# Plasmodium berghei PBANKA_1456100 (40S ribosomal protein S17, putative)

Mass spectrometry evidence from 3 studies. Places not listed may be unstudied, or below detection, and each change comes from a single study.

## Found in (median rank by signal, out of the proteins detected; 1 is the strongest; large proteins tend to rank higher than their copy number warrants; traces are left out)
- zygotes: no. 240 of 1200 (1 study)
- schizonts: no. 580 of 1800 (1 study)
- salivary gland (Anopheles gambiae with Plasmodium berghei): no. 1100 of 3000 (1 study)

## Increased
- Plasmodium berghei infection vs uninfected — salivary glands of adult female Anopheles gambiae mosquitoes — quantified only in P. berghei infected (n=3)